# rpmJ (Large ribosomal subunit protein bL36) in Staphylococcus aureus

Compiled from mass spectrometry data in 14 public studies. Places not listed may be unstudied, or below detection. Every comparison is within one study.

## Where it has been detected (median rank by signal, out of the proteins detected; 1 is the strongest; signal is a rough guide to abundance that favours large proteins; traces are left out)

* cultured cells | no. 280 of 1400 (11 studies, middle half 130 to 550)

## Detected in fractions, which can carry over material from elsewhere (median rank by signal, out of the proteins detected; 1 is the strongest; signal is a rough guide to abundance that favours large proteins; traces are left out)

* cultured cells, culture medium | no. 110 of 1400 (1 study)

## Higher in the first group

* Staphylococcus aureus cultures exposed to acidic DMEM; stp deletion vs wild type: 1.9-fold (n=4)
* S. aureus Newman cultured in TSB; crizotinib (0.5x MIC, 1 h) vs untreated: 1.9-fold (n=3)
* ciprofloxacin-resistant Staphylococcus aureus (strain NCTC 8325 background) vs ciprofloxacin-sensitive Staphylococcus aureus (strain NCTC 8325 background); ciprofloxacin-resistant vs ciprofloxacin-sensitive strain, both in TSB medium: 2.1-fold (n=3)
* Staphylococcus aureus USA300 LAC wild-type cells grown in TSB; 500 µM 2,2-dipyridyl (6 h) vs untreated: 1.9-fold (n=3)

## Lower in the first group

* ciprofloxacin-resistant Staphylococcus aureus (strain NCTC 8325 background); A549 cell infection environment vs TSB medium: 2.5-fold (n=3)
* Staphylococcus aureus USA300 Lac (JE2) cells; 6 µM L15 (5 h) vs DMSO: 2.8-fold (n=4)
* Staphylococcus aureus USA300 JE2 cultures in BHI broth; cefazolin (16 µg/mL) vs untreated: 2.3-fold (n=3)